**Caenorhabditis elegans F46B6.12 (UPF0587 protein F46B6.12)**

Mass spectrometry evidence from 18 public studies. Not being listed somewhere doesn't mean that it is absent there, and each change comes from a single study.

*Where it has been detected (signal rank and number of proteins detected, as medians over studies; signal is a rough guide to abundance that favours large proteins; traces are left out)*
L4 larva; rank 1900 of 6000 (1 study)
whole organism; rank 1700 of 4500 (5 studies, 1000 to 2200)
whole animal; rank 2100 of 4300 (3 studies, 1400 to 2100)
gonad; rank 1800 of 2700 (1 study)
whole body; rank 2700 of 5200 (6 studies, 1500 to 3300)
young adult; rank 3100 of 5200 (2 studies, 2500 to 3700)

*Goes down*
cisplatin (300 ug/ml, 6 h) vs untreated [1-day-old adult Caenorhabditis elegans wild-type worms]: 1.9× (n=4)

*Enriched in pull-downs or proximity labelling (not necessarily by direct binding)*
Sip1 pull-down vs pre-immune serum control, at 37 °C [antiserum co-immunoprecipitations from lysate of mixed-stage Caenorhabditis elegans worms]: quantified only in Sip1 37 °C (n=3)
Hsp16.2 pull-down vs pre-immune serum control, at 37 °C [antiserum co-immunoprecipitations from lysate of mixed-stage Caenorhabditis elegans worms]: quantified only in Hsp16.2 37 °C (n=3)